# Secreted proteins in conditioned medium of vehicle-treated primary human ventricular cardiac fibroblasts

Primary human ventricular cardiac fibroblasts, obtained commercially from adult heart explants, were grown to near confluence and given vehicle for 24 h as the untreated comparison for an interleukin-1β (IL-1β) stimulation experiment. IL-1β is a pro-inflammatory cytokine thought to push cardiac fibroblasts toward a more immune-like state during fibrotic remodeling, for example in the right ventricle in pulmonary arterial hypertension. The conditioned medium was collected, concentrated and analysed by label-free LC-MS/MS to catalogue the proteins these fibroblasts release.

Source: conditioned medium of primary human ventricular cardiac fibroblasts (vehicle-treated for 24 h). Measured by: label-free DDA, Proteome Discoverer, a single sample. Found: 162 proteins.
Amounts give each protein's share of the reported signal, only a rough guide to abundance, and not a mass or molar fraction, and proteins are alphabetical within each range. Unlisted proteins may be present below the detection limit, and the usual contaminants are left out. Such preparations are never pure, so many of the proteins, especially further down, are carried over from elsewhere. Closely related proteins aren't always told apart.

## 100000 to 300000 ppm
FN1
FSTL1

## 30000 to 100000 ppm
B2M
COL6A1: annotated in: secreted and extracellular space
FBN1: annotated in: secreted and extracellular space
SPARC: annotated in: secreted and extracellular space
TIMP1: annotated in: secreted
VIM

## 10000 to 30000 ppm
CLEC3B
COL1A1: annotated in: secreted and extracellular space
COL1A2
COL4A1: annotated in: secreted and extracellular space
DCN: annotated in: secreted and extracellular space
IGFBP4: annotated in: secreted
LOX
LOXL2: annotated in: secreted and extracellular space
MMP2
SERPINE1
TGFBI: annotated in: secreted and extracellular space
THBS1: annotated in: secreted and cell surface
TIMP2

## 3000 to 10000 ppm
ALDOA: annotated in: cytoplasm and myofibril
BGN
C1R
CD59: annotated in: cell membrane and secreted
COL3A1: annotated in: secreted and extracellular space
COL4A2
CST3: annotated in: secreted
ECM1: annotated in: secreted and extracellular space
IGFBP5: annotated in: secreted and cytoplasm
IGFBP7: annotated in: secreted
LAMC1: annotated in: secreted and extracellular space
LDHA: annotated in: cytoplasm
LGALS3BP: annotated in: secreted and extracellular space
MT2A
NID2: annotated in: secreted and extracellular space
NUCB1
PCOLCE: annotated in: secreted
POSTN
PTX3: annotated in: secreted
TPM2

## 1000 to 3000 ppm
ACAN
ADAM9
C1S
C3
CALM2
CFI
CFL1
CLSTN1
COL5A2
COL6A2
CPE
CTGF
DKK3
EFEMP2
FBLN1
FLNA
FST
LDHB
LGALS1
LUM
MGP
PRSS23
PSAP
PVR
QSOX1
STC2
THBS2
TPM4
VCAN
YWHAZ

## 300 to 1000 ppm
ADM
AMY1C
AXL
BMP1
CALD1
CALU
CD248
CDH11
CLU
COL5A1
CPA4
CRIM1
DAG1
FMOD
GPC1
GSN
HLA-B
HLA-C
HSPG2
IGFBP2
IGFBP3
INHBA
ITGBL1
LAMB1
LOXL3
LTBP2
MYH9
MYL6
NID1
NPC2
PAMR1
PLTP
PRDX1
PROS1
SOD3
TAGLN
TFPI
TGOLN2
TNFRSF11B
TPM1

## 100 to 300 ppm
ADAM10
ANXA2
C4B
CALR
CLEC11A
CP
EEF1A2
EFEMP1
ENO1
FAM3C
GREM1
HSP90B1
HSPB1
HTRA1
IGF2R
ITGB1
LAMA5
LASP1
LDLR
LOXL1
MFAP5
NME1
PDIA3
PFN1
PLEC
PLOD1
PPIB
PXDN
S100A11
SERPINF1
SOD1
SRGN
TMSB4X
YWHAE/FAM22B

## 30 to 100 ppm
ACTBL2
ACTN1
AFM
GDI2
HLA-A
KRT18
NRP1
PKM
RELN
TPM3
TPT1

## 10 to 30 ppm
GRN
LAMA4
MASP1
MRC2
MSN
YWHAQ

Extracellular matrix proteins and their processing enzymes dominate the list: fibronectin, fibrillin-1, SPARC, several collagens (types I, III, IV and VI), decorin, lysyl oxidase and LOXL2, with MMP2 and its inhibitors TIMP1 and TIMP2. This is the expected output of matrix-producing fibroblasts, alongside secreted regulators such as follistatin-related protein 1 and several IGF-binding proteins. Cytoplasmic proteins such as vimentin, lactate dehydrogenase A, aldolase A and 14-3-3 zeta are most likely released by cell turnover rather than secreted.